CHAF1B (Chromatin assembly factor 1 subunit B) in Gallus gallus

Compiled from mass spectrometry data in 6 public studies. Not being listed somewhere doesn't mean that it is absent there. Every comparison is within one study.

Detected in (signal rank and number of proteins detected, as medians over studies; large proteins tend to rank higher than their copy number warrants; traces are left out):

- bursa of Fabricius (Gallus gallus with Reticuloendotheliosis virus)  rank 1900 of 5600 (1 study)
- midbrain  rank 2100 of 5800 (1 study)
- DT40 cells  rank 2100 of 5100 (2 studies, 1900 to 2300)
- chondrogenic micromass culture  rank 2800 of 5900 (1 study)

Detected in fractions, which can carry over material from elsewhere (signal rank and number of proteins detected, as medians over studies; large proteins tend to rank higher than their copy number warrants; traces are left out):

- DT40 cells, chromatin  rank 1100 of 4200 (1 study)

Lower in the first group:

- day 15 vs day 1 of chondrogenic culture, in chondrogenic micromass cultures from chicken embryonic limb bud chondroprogenitor cells: 4.9× (n=3)
- day 6 vs day 1 of chondrogenic culture, in chondrogenic micromass cultures from chicken embryonic limb bud chondroprogenitor cells: 2.7× (n=3)

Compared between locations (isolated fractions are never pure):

- migrasomes (collagen) vs cell body, in Gallus gallus embryo cells: 1.7× lower (n=3)